ATP-citrate synthase (ACLY), Oryctolagus cuniculus [G1T4Z2]

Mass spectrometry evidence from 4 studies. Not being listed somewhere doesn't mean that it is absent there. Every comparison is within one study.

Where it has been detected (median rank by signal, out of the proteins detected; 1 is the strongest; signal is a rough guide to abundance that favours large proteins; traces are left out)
seminal plasma: rank 140 of 460 (1 study)
heart left ventricle: rank 550 of 4300 (1 study)
liver (Oryctolagus cuniculus with Rabbit haemorrhagic disease virus): rank 510 of 1200 (1 study)
liver: rank 700 of 1100 (1 study)

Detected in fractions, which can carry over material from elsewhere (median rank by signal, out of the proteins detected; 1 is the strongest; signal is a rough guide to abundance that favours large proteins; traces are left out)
sperm, membranes: rank 71 of 680 (1 study)
brain, extracellular vesicles: rank 310 of 1600 (1 study)